Protein enrichment in isolated ferrosomes relative to whole-cell lysate in Desulfovibrio magneticus RS-1

Desulfovibrio magneticus RS-1 is an anaerobic, sulfate-reducing bacterium that makes lipid-bounded iron-rich granules called ferrosomes. Ferrosomes were isolated by pelleting a filtered cell lysate through a 65% sucrose cushion, and the pellet was compared with the total lysate by label-free LC-MS to find proteins that co-purify with the granules. Proteins higher in the pellet are candidates for ferrosome components, while proteins lower in it are mostly soluble cytoplasmic material left behind.

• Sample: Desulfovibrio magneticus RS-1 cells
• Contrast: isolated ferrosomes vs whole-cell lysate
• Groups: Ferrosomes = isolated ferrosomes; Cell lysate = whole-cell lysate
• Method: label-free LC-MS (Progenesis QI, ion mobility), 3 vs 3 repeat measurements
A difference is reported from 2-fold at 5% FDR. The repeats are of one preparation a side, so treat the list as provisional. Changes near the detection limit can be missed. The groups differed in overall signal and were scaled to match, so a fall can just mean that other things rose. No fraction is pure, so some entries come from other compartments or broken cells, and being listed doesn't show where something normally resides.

Of 626 proteins tested, 140 were higher and 138 lower in “Ferrosomes” than in “Cell lysate”.

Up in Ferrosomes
id	protein	fold change	q
VIMSS7651393	DMR_44080 hypothetical protein (RefSeq)	8900-fold	5e-05
VIMSS7650813	DMR_38310 methyl-accepting chemotaxis protein (RefSeq)	990-fold	4e-06
VIMSS7651418	nrdG ribonucleoside-triphosphate reductase activating enzyme (RefSeq)	310-fold	6e-06
VIMSS7649382	DMR_24250 hypothetical protein (RefSeq)	240-fold	5e-05
VIMSS7650639	DMR_36610 hypothetical protein (RefSeq)	170-fold	3e-05
VIMSS7648211	accC acetyl-CoA carboxylase biotin carboxylase subunit (RefSeq)	160-fold	2e-06
VIMSS7650781	DMR_37990 hypothetical protein (RefSeq)	90-fold	2e-06
VIMSS7649793	DMR_28340 hypothetical protein (RefSeq)	85-fold	4e-06
VIMSS7651050	DMR_40670 hypothetical protein (RefSeq)	71-fold	0.008
VIMSS7649792	DMR_28330 heavy metal translocating P-type ATPase family protein (RefSeq)	71-fold	2e-06
VIMSS7646964	DMR_00340 methyl-accepting chemotaxis protein (RefSeq)	59-fold	4e-05
VIMSS7648947	DMR_19950 methyl-accepting chemotaxis protein (RefSeq)	59-fold	2e-05
VIMSS7647815	DMR_08750 methyl-accepting chemotaxis protein (RefSeq)	58-fold	7e-06
VIMSS7648531	DMR_15880 hypothetical protein (RefSeq)	51-fold	2e-06
VIMSS7649243	glgA glycogen synthase (RefSeq)	48-fold	1e-05
VIMSS7647073	DMR_01410 hypothetical protein (RefSeq)	46-fold	0.005
VIMSS7649393	proS prolyl-tRNA synthetase (RefSeq)	45-fold	6e-06
VIMSS7648626	DMR_16780 methyl-accepting chemotaxis protein (RefSeq)	44-fold	4e-05
VIMSS7649791	DMR_28320 hypothetical protein (RefSeq)	35-fold	0.0001
VIMSS7650786	DMR_38040 hypothetical protein (RefSeq)	34-fold	9e-06
VIMSS7651376	DMR_43910 hypothetical protein (RefSeq)	32-fold	5e-05
VIMSS7648624	DMR_16760 methyl-accepting chemotaxis protein (RefSeq)	31-fold	0.007
VIMSS7648874	DMR_19220 hypothetical protein (RefSeq)	31-fold	3e-06
VIMSS7648647	DMR_16990 putative phenylacetate-coenzyme A ligase (RefSeq)	29-fold	5e-06
VIMSS7649795	DMR_28360 hypothetical protein (RefSeq)	29-fold	0.0002
VIMSS7648425	DMR_14830 hypothetical protein (RefSeq)	28-fold	3e-06
VIMSS7651440	DMR_44550 hypothetical protein (RefSeq)	27-fold	6e-06
VIMSS7650264	DMR_32900 hypothetical protein (RefSeq)	26-fold	3e-06
VIMSS7647376	glgP glycogen phosphorylase (RefSeq)	24-fold	3e-06
VIMSS7649370	DMR_24130 putative methyl-accepting chemotaxis protein (RefSeq)	24-fold	4e-05
VIMSS7650410	DMR_34350 hypothetical protein (RefSeq)	23-fold	0.0002
VIMSS7648015	DMR_10740 putative methyl-accepting chemotaxis protein (RefSeq)	22-fold	9e-06
VIMSS7650798	DMR_38160 hypothetical protein (RefSeq)	22-fold	5e-06
VIMSS7649707	DMR_27480 putative citrate synthase (RefSeq)	20-fold	4e-05
VIMSS7649903	DMR_29410 putative protease Do (RefSeq)	18-fold	0.002
VIMSS7647486	DMR_05500 methyl-accepting chemotaxis protein (RefSeq)	17-fold	0.004
VIMSS7650954	rpmA 50S ribosomal protein L27 (RefSeq)	15-fold	6e-06
VIMSS7649910	rho transcription termination factor Rho (RefSeq)	14-fold	1e-05
VIMSS7648625	DMR_16770 methyl-accepting chemotaxis protein (RefSeq)	13-fold	0.0002
VIMSS7649060	glpX fructose-1,6-bisphosphatase class II (RefSeq)	13-fold	4e-06
VIMSS7651450	lon ATP-dependent protease La (RefSeq)	13-fold	9e-06
VIMSS7647744	DMR_08050 putative methyl-accepting chemotaxis protein (RefSeq)	12-fold	3e-05
VIMSS7648623	purD phosphoribosylamine--glycine ligase (RefSeq)	12-fold	0.01
VIMSS7647518	DMR_05820 ABC transporter ATP-binding protein (RefSeq)	11-fold	0.05
VIMSS7647513	frdA fumarate reductase flavoprotein subunit (RefSeq)	11-fold	0.03
VIMSS7649839	gap glyceraldehyde-3-phosphate dehydrogenase (RefSeq)	11-fold	5e-05
VIMSS7648838	DMR_18870 hypothetical protein (RefSeq)	11-fold	0.002
VIMSS7649876	DMR_29150 methyl-accepting chemotaxis protein (RefSeq)	10-fold	0.0005
VIMSS7650943	DMR_39600 hypothetical protein (RefSeq)	10-fold	5e-05
VIMSS7651043	DMR_40600 hypothetical protein (RefSeq)	10-fold	0.002
VIMSS7651342	DMR_43570 methyl-accepting chemotaxis protein (RefSeq)	10-fold	0.02
VIMSS7651294	DMR_43090 putative outer membrane protein (RefSeq)	9.2-fold	6e-06
VIMSS7649608	DMR_26490 putative ABC transporter ATP-binding protein (RefSeq)	8.8-fold	7e-06
VIMSS7651119	DMR_41360 hypothetical protein (RefSeq)	8.7-fold	0.03
VIMSS7650138	pnp polyribonucleotide nucleotidyltransferase (RefSeq)	8.1-fold	2e-05
VIMSS7648001	infC translation initiation factor IF-3 (RefSeq)	8.1-fold	0.0001
VIMSS7647477	qmoA quinone-interacting membrane-bound oxidoreductase complex subunit A (RefSeq)	7.7-fold	3e-05
VIMSS7647368	DMR_04320 methyl-accepting chemotaxis protein (RefSeq)	7.6-fold	0.0001
VIMSS7647786	rbr rubrerythrin (RefSeq)	7.2-fold	0.002
VIMSS7648171	rplN 50S ribosomal protein L14 (RefSeq)	7-fold	4e-05
VIMSS7650880	DMR_38970 putative ABC transporter substrate binding protein precursor (RefSeq)	7-fold	2e-05
VIMSS7648776	mreB rod shape-determining protein MreB (RefSeq)	6.9-fold	0.001
VIMSS7651188	DMR_42030 hypothetical protein (RefSeq)	6.9-fold	6e-05
VIMSS7648163	rplW 50S ribosomal protein L23 (RefSeq)	6.8-fold	0.007
VIMSS7648179	rpmD 50S ribosomal protein L30 (RefSeq)	6.7-fold	0.0004
VIMSS7650561	DMR_35850 methyl-accepting chemotaxis protein (RefSeq)	6.6-fold	0.004
VIMSS7648830	korC 2-oxoglutarate synthase subunit KorC (RefSeq)	6.3-fold	0.002
VIMSS7648342	DMR_14010 methyl-accepting chemotaxis protein (RefSeq)	6.2-fold	0.005
VIMSS7651615	DMR_46290 hypothetical protein (RefSeq)	5.7-fold	0.03
VIMSS7649769	DMR_28100 putative pyruvate carboxylase (RefSeq)	5.4-fold	2e-05
VIMSS7647329	DMR_03930 hypothetical protein (RefSeq)	5.1-fold	0.04
VIMSS7651579	DMR_45930 aspartate aminotransferase (RefSeq)	4.9-fold	1e-05
VIMSS7650442	rplS 50S ribosomal protein L19 (RefSeq)	4.7-fold	0.002
VIMSS7648178	rpsE 30S ribosomal protein S5 (RefSeq)	4.7-fold	0.0001
VIMSS7648334	DMR_13930 putative peptidoglycan-associated lipoprotein (RefSeq)	4.7-fold	0.0005
VIMSS7651530	DMR_45440 hypothetical protein (RefSeq)	4.7-fold	0.0001
VIMSS7649912	DMR_29490 hypothetical protein (RefSeq)	4.6-fold	0.001
VIMSS7648176	rplF 50S ribosomal protein L6 (RefSeq)	4.5-fold	3e-05
VIMSS7650826	DMR_38440 hypothetical protein (RefSeq)	4.5-fold	0.002
VIMSS7648162	rplD 50S ribosomal protein L4 (RefSeq)	4.4-fold	0.0006
VIMSS7649191	DMR_22360 hypothetical protein (RefSeq)	4.3-fold	0.0002
VIMSS7650768	DMR_37860 methyl-accepting chemotaxis protein (RefSeq)	4.3-fold	0.02
VIMSS7648683	gatC aspartyl/glutamyl-tRNA(Asn/Gln) amidotransferase subunit C (RefSeq)	4.3-fold	0.01
VIMSS7649625	DMR_26660 hypothetical protein (RefSeq)	4.2-fold	0.01
VIMSS7650365	DMR_33900 hypothetical protein (RefSeq)	4.2-fold	0.0005
VIMSS7651002	DMR_40190 hypothetical protein (RefSeq)	4.2-fold	0.005
VIMSS7651003	DMR_40200 hypothetical protein (RefSeq)	4.2-fold	0.006
VIMSS7649764	DMR_28050 efflux system protein (RefSeq)	4.1-fold	0.0004
VIMSS7650953	rplU 50S ribosomal protein L21 (RefSeq)	4.1-fold	0.03
VIMSS7648236	DMR_12950 Fe hydrogenase small subunit (RefSeq)	3.9-fold	0.0006
VIMSS7647454	pyk pyruvate kinase (RefSeq)	3.9-fold	0.02
VIMSS7647406	mreB rod shape-determining protein MreB (RefSeq)	3.9-fold	5e-05
VIMSS7648605	DMR_16570 aldo/keto reductase family protein (RefSeq)	3.7-fold	0.002
VIMSS7650254	DMR_32800 ROSMUCR family transcriptional regulator (RefSeq)	3.7-fold	0.0005
VIMSS7648239	DMR_12980 putative methyltransferase (RefSeq)	3.5-fold	0.001
VIMSS7648168	rplP 50S ribosomal protein L16 (RefSeq)	3.4-fold	5e-05
VIMSS7648559	DMR_16150 hypothetical membrane protein (RefSeq)	3.3-fold	0.0001
VIMSS7650519	DMR_35430 hypothetical protein (RefSeq)	3.3-fold	0.02
VIMSS7649426	DMR_24690 hypothetical protein (RefSeq)	3.3-fold	0.03
VIMSS7647509	ttdA L-tartrate dehydratase alpha subunit (RefSeq)	3.2-fold	0.002
VIMSS7649668	hflK putative HflK protein (RefSeq)	3.2-fold	0.03
VIMSS7649647	dapA dihydrodipicolinate synthase (RefSeq)	3.2-fold	0.0002
VIMSS7648330	DMR_13890 putative protein TolQ (RefSeq)	3.2-fold	0.0003
VIMSS7648564	DMR_16200 methyl-accepting chemotaxis protein (RefSeq)	3.1-fold	0.0006
VIMSS7649744	DMR_27850 hypothetical membrane protein (RefSeq)	3.1-fold	0.007
VIMSS7648957	DMR_20050 iron-sulfur binding protein (RefSeq)	3.1-fold	0.02
VIMSS7649115	DMR_21620 hypothetical protein (RefSeq)	3-fold	0.002
VIMSS7648188	rplQ 50S ribosomal protein L17 (RefSeq)	3-fold	0.004
VIMSS7650512	DMR_35360 methyl-accepting chemotaxis protein (RefSeq)	2.9-fold	0.001
VIMSS7649145	hypB hydrogenase nickel incorporation protein HypB (RefSeq)	2.9-fold	0.02
VIMSS7647326	DMR_03900 sensor histidine kinase (RefSeq)	2.8-fold	0.01
VIMSS7650776	rpsB 30S ribosomal protein S2 (RefSeq)	2.8-fold	0.02
VIMSS7648560	DMR_16160 hypothetical membrane protein (RefSeq)	2.8-fold	0.001
VIMSS7648156	rpsL 30S ribosomal protein S12 (RefSeq)	2.7-fold	0.003
VIMSS7647365	DMR_04290 hypothetical protein (RefSeq)	2.7-fold	0.0006
VIMSS7648134	DMR_11930 hypothetical protein (RefSeq)	2.5-fold	0.0007
VIMSS7649187	yajC preprotein translocase YajC subunit (RefSeq)	2.5-fold	0.003
VIMSS7648403	DMR_14620 hypothetical protein (RefSeq)	2.5-fold	0.006
VIMSS7651210	DMR_42250 hypothetical protein (RefSeq)	2.5-fold	0.0001
VIMSS7648002	rpmI 50S ribosomal protein L35 (RefSeq)	2.4-fold	0.002
VIMSS7651272	kbl 2-amino-3-ketobutyrate coenzyme A (RefSeq)	2.4-fold	0.005
VIMSS7649572		2.4-fold	0.01
VIMSS7650484	DMR_35080 hypothetical protein (RefSeq)	2.4-fold	0.03
VIMSS7650980	acpP acyl carrier protein (RefSeq)	2.4-fold	0.0001
VIMSS7651295	DMR_43100 peptidase M16C family protein (RefSeq)	2.3-fold	0.003
VIMSS7647514	frdB fumarate reductase iron-sulfur protein (RefSeq)	2.3-fold	0.02
VIMSS7649501	DMR_25430 hypothetical protein (RefSeq)	2.3-fold	0.02
VIMSS7651392	DMR_44070 uroporphyrin-III C-methyltransferase/uroporphyrinogen-III synthase family protein (RefSeq)	2.3-fold	0.0007
VIMSS7650450	DMR_34740 aminotransferase (RefSeq)	2.3-fold	0.002
VIMSS7650133	infB translation initiation factor IF-2 (RefSeq)	2.3-fold	0.03
VIMSS7650850	DMR_38670 hypothetical membrane protein (RefSeq)	2.2-fold	0.008
VIMSS7648229	DMR_12880 HMC operon ORF 6 protein (RefSeq)	2.2-fold	0.03
VIMSS7648167	rpsC 30S ribosomal protein S3 (RefSeq)	2.2-fold	0.02
VIMSS7648089		2.2-fold	0.04
VIMSS7647413	atpF ATP synthase subunit b (RefSeq)	2.1-fold	0.004
VIMSS7647180	DMR_02480 Fe hydrogenase (RefSeq)	2.1-fold	0.005
VIMSS7650846	DMR_38630 iron-sulfur binding protein (RefSeq)	2.1-fold	0.005
VIMSS7649743	DMR_27840 putative oxidoreductase (RefSeq)	2.1-fold	0.009
VIMSS7649084	DMR_21310 hypothetical membrane protein (RefSeq)	2-fold	0.0006
VIMSS7649255	DMR_22990 putative lipoprotein (RefSeq)	2-fold	0.006

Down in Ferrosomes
gene or accession	name	fold change	q
VIMSS7650439	DMR_34630 hypothetical protein (RefSeq)	400-fold	0.05
VIMSS7649613	argF ornithine carbamoyltransferase (RefSeq)	240-fold	0.0001
VIMSS7650052	DMR_30850 hypothetical protein (RefSeq)	240-fold	0.0003
VIMSS7649047	DMR_20940 hypothetical protein (RefSeq)	140-fold	0.0005
VIMSS7649821	rmlD dTDP-4-dehydrorhamnose reductase (RefSeq)	100-fold	0.02
VIMSS7650150	gcvH glycine cleavage system H protein (RefSeq)	86-fold	0.0003
VIMSS7648245	galE UDP-glucose 4-epimerase (RefSeq)	77-fold	0.0006
VIMSS7651585	DMR_45990 ABC transporter permease protein (RefSeq)	46-fold	0.002
VIMSS7651029	DMR_40460 hypothetical protein (RefSeq)	45-fold	0.005
VIMSS7649241	pdxA 4-hydroxythreonine-4-phosphate dehydrogenase (RefSeq)	39-fold	0.006
VIMSS7651609	DMR_46230 hypothetical protein (RefSeq)	35-fold	0.0005
VIMSS7649559	mtap putative S-methyl-5-thioadenosine phosphorylase (RefSeq)	26-fold	0.004
VIMSS7648489	fosX fosfomycin resistance protein (RefSeq)	25-fold	0.01
VIMSS7648614	DMR_16660 hypothetical protein (RefSeq)	25-fold	0.0002
VIMSS7649075	DMR_21220 decarboxylase (RefSeq)	25-fold	0.0002
VIMSS7649033	DMR_20800 putative peptidyl-prolyl cis-trans isomerase (RefSeq)	23-fold	0.0001
VIMSS7648253	DMR_13120 response regulator receiver protein (RefSeq)	20-fold	0.03
VIMSS7647723	DMR_07850 putative NAD-reducing hydrogenase subunit (RefSeq)	20-fold	0.001
VIMSS7648333	DMR_13920 putative TolB protein precursor (RefSeq)	17-fold	0.0009
VIMSS7647272	DMR_03400 hypothetical protein (RefSeq)	17-fold	0.005
VIMSS7650445	DMR_34690 hypothetical protein (RefSeq)	17-fold	7e-05
VIMSS7649189	DMR_22340 putative metal ion binding protein (RefSeq)	16-fold	0.02
VIMSS7649314	DMR_23580 hypothetical protein (RefSeq)	14-fold	0.05
VIMSS7648856	cheY chemotaxis protein CheY (RefSeq)	13-fold	0.04
VIMSS7648634	DMR_16860 hypothetical protein (RefSeq)	13-fold	0.006
VIMSS7649323	DMR_23660 hypothetical protein (RefSeq)	12-fold	0.05
VIMSS7650317	cheY chemotaxis protein CheY (RefSeq)	11-fold	0.0006
VIMSS7650791	DMR_38090 aminotransferase (RefSeq)	11-fold	0.001
VIMSS7647204	groES 10 kDa chaperonin (RefSeq)	10-fold	0.0001
VIMSS7649118	trxA thioredoxin (RefSeq)	10-fold	0.0005
VIMSS7651611	pyrE orotate phosphoribosyltransferase (RefSeq)	10-fold	0.0005
VIMSS7649030	cheW chemotaxis protein CheW (RefSeq)	9.9-fold	0.0004
VIMSS7649026	DMR_20730 hypothetical protein (RefSeq)	9.6-fold	0.04
VIMSS7650297	ftsA cell division protein FtsA (RefSeq)	9.3-fold	0.004
VIMSS7646932	dnaN DNA polymerase III beta subunit (RefSeq)	9.2-fold	0.001
VIMSS7650027	DMR_30600 response regulator receiver protein (RefSeq)	9.1-fold	0.0002
VIMSS7648492	cbiL cobalt-precorrin-2 C(20)-methyltransferase (RefSeq)	8.3-fold	0.04
VIMSS7649010	DMR_20580 hypothetical protein (RefSeq)	8.2-fold	0.003
VIMSS7650919	argJ glutamate N-acetyltransferase/amino-acid acetyltransferase (RefSeq)	8-fold	0.006
VIMSS7648916	fadD putative fatty-acid--CoA ligase (RefSeq)	7.5-fold	0.01
VIMSS7651506	DMR_45210 putative zinc resistance-associated protein precursor (RefSeq)	7.3-fold	0.004
VIMSS7647178	DMR_02460 putative NAD-reducing hydrogenase subunit (RefSeq)	7.2-fold	0.003
VIMSS7651247	DMR_42620 putative choloylglycine hydrolase (RefSeq)	6.8-fold	0.004
VIMSS7650320	cheR chemotaxis protein methyltransferase (RefSeq)	6.7-fold	0.002
VIMSS7647286	DMR_03500 putative flavodoxin (RefSeq)	6.3-fold	0.02
VIMSS7647058	DMR_01260 hypothetical protein (RefSeq)	6.2-fold	0.0008
VIMSS7648681	gatA aspartyl/glutamyl-tRNA(Asn/Gln) amidotransferase subunit A (RefSeq)	6-fold	0.0006
VIMSS7650386	DMR_34110 hypothetical protein (RefSeq)	5.8-fold	0.0009
VIMSS7650926	DMR_39430 LysR family transcriptional regulator (RefSeq)	5.7-fold	0.01
VIMSS7648622	purE phosphoribosylaminoimidazole carboxylase (RefSeq)	5.7-fold	0.01
VIMSS7649653	DMR_26940 putative NADH dehydrogenase (RefSeq)	5.5-fold	0.0002
VIMSS7651343	DMR_43580 putative glycosyltransferase (RefSeq)	5.4-fold	0.03
VIMSS7646898	DMR_p1_00330 DegT/DnrJ/EryC1/StrS aminotransferase family protein (RefSeq)	5.2-fold	0.004
VIMSS7648230	DMR_12890 putative universal stress protein (RefSeq)	5.2-fold	0.01
VIMSS7648655	ndk nucleoside diphosphate kinase (RefSeq)	5.1-fold	0.0003
VIMSS7647382	hemB delta-aminolevulinic acid dehydratase (RefSeq)	5.1-fold	0.002
VIMSS7648299	DMR_13580 hypothetical protein (RefSeq)	4.8-fold	0.02
VIMSS7650886	DMR_39030 putative NADH dehydrogenase (RefSeq)	4.4-fold	0.003
VIMSS7650462	DMR_34860 putative peroxiredoxin (RefSeq)	4.4-fold	0.004
VIMSS7648686	grpE protein GrpE (RefSeq)	4.4-fold	0.006
VIMSS7647137	valS valyl-tRNA synthetase (RefSeq)	4.3-fold	0.0005
VIMSS7648583	adk adenylate kinase (RefSeq)	4.1-fold	0.002
VIMSS7648918	DMR_19660 Xre family DNA-binding protein (RefSeq)	3.8-fold	0.008
VIMSS7647014	DMR_00820 hypothetical protein (RefSeq)	3.8-fold	0.007
VIMSS7650345	bcp putative peroxiredoxin (RefSeq)	3.7-fold	0.02
VIMSS7648102	DMR_11610 RNA-binding protein (RefSeq)	3.7-fold	0.0002
VIMSS7649190	hisA 1-(5-phosphoribosyl)-5-[(5-phosphoribosylamino) methylideneamino] imidazole-4-carboxamide isomerase (RefSeq)	3.6-fold	0.02
VIMSS7648901	trpB tryptophan synthase beta chain (RefSeq)	3.6-fold	0.02
VIMSS7648231	DMR_12900 response regulator receiver protein (RefSeq)	3.5-fold	0.02
VIMSS7649582	DMR_26230 pyridine nucleotide-disulphide oxidoreductase family protein (RefSeq)	3.4-fold	0.002
VIMSS7647508	dcu anaerobic C4-dicarboxylate transporter (RefSeq)	3.4-fold	0.008
VIMSS7648543	leuC 3-isopropylmalate dehydratase large subunit (RefSeq)	3.4-fold	0.0005
VIMSS7647097	DMR_01650 hypothetical protein (RefSeq)	3.3-fold	0.05
VIMSS7650461	DMR_34850 hypothetical protein (RefSeq)	3.3-fold	0.006
VIMSS7649488	DMR_25300 hypothetical protein (RefSeq)	3.3-fold	0.0007
VIMSS7649390	ispA geranyltranstransferase (RefSeq)	3.3-fold	0.002
VIMSS7648322	DMR_13810 hypothetical protein (RefSeq)	3.3-fold	0.04
VIMSS7647298	DMR_03620 putative Dsr related protein (RefSeq)	3.2-fold	0.0007
VIMSS7650988	DMR_40050 response regulator receiver protein (RefSeq)	3.2-fold	0.005
VIMSS7650023	DMR_30560 putative M18 family peptidase (RefSeq)	3.2-fold	0.01
VIMSS7647676	vorB ketoisovalerate oxidoreductase subunit VorB (RefSeq)	3.2-fold	0.02
VIMSS7651258	DMR_42730 electron transfer flavoprotein beta-subunit domain protein (RefSeq)	3.2-fold	0.01
VIMSS7649612	argG argininosuccinate synthase (RefSeq)	3.2-fold	0.0002
VIMSS7647127	DMR_01950 iron-sulfur binding protein (RefSeq)	3.1-fold	0.007
VIMSS7647510	ttdB L-tartrate dehydratase beta subunit (RefSeq)	3.1-fold	0.002
VIMSS7648496	cbiK putative sirohydrochlorin cobaltochelatase (RefSeq)	3.1-fold	0.002
VIMSS7647471	pheA chorismate mutase/prephenate dehydratase (RefSeq)	3-fold	0.02
VIMSS7648147	DMR_12060 ABC transporter substrate binding protein precursor (RefSeq)	2.9-fold	0.0001
VIMSS7649503	DMR_25450 ACT domain protein (RefSeq)	2.9-fold	0.001
VIMSS7647515	DMR_05790 ABC transporter substrate binding protein precursor (RefSeq)	2.9-fold	0.01
VIMSS7651467	DMR_44820 amino acid ABC transporter substrate binding protein precursor (RefSeq)	2.8-fold	0.04
VIMSS7647397	ribB/ribA 3,4-dihydroxy-2-butanone 4-phosphate synthase/GTP cyclohydrolase II (RefSeq)	2.8-fold	0.002
VIMSS7650877	DMR_38940 hypothetical protein (RefSeq)	2.8-fold	0.0004
VIMSS7649538	ppaC manganese-dependent inorganic pyrophosphatase (RefSeq)	2.8-fold	0.007
VIMSS7648136	DMR_11950 transcription elongation factor GreA (RefSeq)	2.7-fold	0.0008
VIMSS7650111	DMR_31390 hypothetical protein (RefSeq)	2.7-fold	0.03
VIMSS7651546	DMR_45600 branched-chain amino acid ABC transporter substrate binding protein precursor (RefSeq)	2.7-fold	0.002
VIMSS7649547	pyrG CTP synthase (RefSeq)	2.7-fold	0.009
VIMSS7648548	metF 5,10-methylenetetrahydrofolate reductase (RefSeq)	2.6-fold	0.01
VIMSS7649107	DMR_21540 cytochrome c3 (RefSeq)	2.6-fold	0.003
VIMSS7651190	metK S-adenosylmethionine synthetase (RefSeq)	2.6-fold	0.0005
VIMSS7647257	purA adenylosuccinate synthetase (RefSeq)	2.6-fold	0.01
VIMSS7649299	DMR_23430 putative ABC transporter ATP-binding protein (RefSeq)	2.6-fold	0.003
VIMSS7648544	leuD 3-isopropylmalate dehydratase small subunit (RefSeq)	2.5-fold	0.0005
VIMSS7650764	DMR_37820 putative ABC transporter substrate binding protein (RefSeq)	2.5-fold	0.002
VIMSS7650085	rplJ 50S ribosomal protein L10 (RefSeq)	2.4-fold	0.002
VIMSS7649159	purC phosphoribosylaminoimidazole-succinocarboxamide synthase (RefSeq)	2.4-fold	0.01
VIMSS7650088	nusG transcription antitermination protein NusG (RefSeq)	2.4-fold	0.02
VIMSS7649543	DMR_25850 putative phosphotransferase system nitrogen regulatory IIA component (RefSeq)	2.4-fold	0.008
VIMSS7648826	ppiB peptidyl-prolyl cis-trans isomerase B (RefSeq)	2.3-fold	0.007
VIMSS7647128	DMR_01960 putative oxidoreductase (RefSeq)	2.3-fold	0.02
VIMSS7650801	DMR_38190 NAD-dependent epimerase/dehydratase family protein (RefSeq)	2.2-fold	0.004
VIMSS7647296	DMR_03600 sulfite reductase alpha subunit (RefSeq)	2.2-fold	0.002
VIMSS7649626	iorA indolepyruvate oxidoreductase subunit IorA (RefSeq)	2.2-fold	0.003
VIMSS7649527	gtaB UTP--glucose-1-phosphate uridylyltransferase (RefSeq)	2.2-fold	0.0004
VIMSS7650084	rplL 50S ribosomal protein L7/L12 (RefSeq)	2.2-fold	0.0005
VIMSS7649781	icd isocitrate dehydrogenase (RefSeq)	2.2-fold	0.0009
VIMSS7646958	aspS aspartyl-tRNA synthetase (RefSeq)	2.1-fold	0.003
VIMSS7649958	DMR_29920 hypothetical protein (RefSeq)	2.1-fold	0.02
VIMSS7650448	DMR_34720 RNA-binding protein (RefSeq)	2.1-fold	0.04
VIMSS7648225	DMR_12840 HMC operon ORF 2 protein (RefSeq)	2.1-fold	0.002
VIMSS7649840	DMR_28800 GAF domain protein (RefSeq)	2.1-fold	0.02
VIMSS7647522	DMR_05860 ABC transporter substrate binding protein precursor (RefSeq)	2.1-fold	0.002
VIMSS7649200	DMR_22450 ABC transporter substrate binding protein precursor (RefSeq)	2.1-fold	0.005
VIMSS7649544	DMR_25860 sigma 54 modulation protein/ribosomal protein S30EA domain protein (RefSeq)	2-fold	0.002
VIMSS7648542	leuA 2-isopropylmalate synthase (RefSeq)	2-fold	0.03
VIMSS7648780	pgk phosphoglycerate kinase (RefSeq)	2-fold	0.002
VIMSS7648184	rpsM 30S ribosomal protein S13 (RefSeq)	2-fold	0.02
VIMSS7646995	hisG ATP phosphoribosyltransferase (RefSeq)	2-fold	0.02
VIMSS7648731	DMR_17820 hypothetical protein (RefSeq)	2-fold	0.03

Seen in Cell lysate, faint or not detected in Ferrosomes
id	name	replicates detected
VIMSS7648068	DMR_11270 nitrogen-fixing NifU-like N-terminal domain protein (RefSeq)	3/3
VIMSS7649366	DMR_24090 hypothetical protein (RefSeq)	3/3
VIMSS7648067	DMR_11260 dinitrogenase iron-molybdenum cofactor biosynthesis domain protein (RefSeq)	3/3
VIMSS7649497	pgm phosphoglucomutase (RefSeq)	3/3
VIMSS7650444	rimM probable 16S rRNA processing protein RimM (RefSeq)	3/3
VIMSS7650978	fabH 3-oxoacyl-[acyl-carrier-protein] synthase III (RefSeq)	3/3
VIMSS7647717	DMR_07790 hypothetical protein (RefSeq)	3/3
VIMSS7648087	DMR_11460 heat shock protein Hsp20 family protein (RefSeq)	3/3

The P1B-type ATPase DMR_28330 and its neighbouring hypothetical proteins DMR_28340 and DMR_28320 are among the most enriched, consistent with a ferrosome-associated gene cluster. Many methyl-accepting chemotaxis proteins, which sit in the membrane, and the glycogen enzymes GlgA and GlgP are also enriched, suggesting that membrane fragments and glycogen particles co-sediment in this crude pellet. The comparison reflects enrichment in one fraction prepared from a single culture, not a change in the cells' protein levels.